Tb927.11.6440 – hypothetical protein, conserved in Trypanosoma brucei

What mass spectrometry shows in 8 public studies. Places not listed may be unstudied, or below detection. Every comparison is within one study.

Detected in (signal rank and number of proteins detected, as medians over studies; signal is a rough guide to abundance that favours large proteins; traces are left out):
bloodstream form  no. 280 of 3900 (1 study)
cultured cells  no. 310 of 3700 (4 studies, 210 to 1100)

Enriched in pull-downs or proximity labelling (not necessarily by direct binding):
PABP1-TurboID pull-down vs untagged wild-type control, in streptavidin pull-downs of biotinylated proteins from Trypanosoma brucei bloodstream-form cells: quantified only in PABP1 bait (n=3)
eYFP-MVP1 pull-down vs untagged parental control, Triton X-100 low salt, in anti-GFP pull-downs from procyclic-form Trypanosoma brucei brucei cells: 2.1-fold (n=3)
TbVPS23 pull-down vs untagged control pull-down, in anti-GFP pull-downs from cryomilled Trypanosoma brucei cells: 2.5-fold (n=2)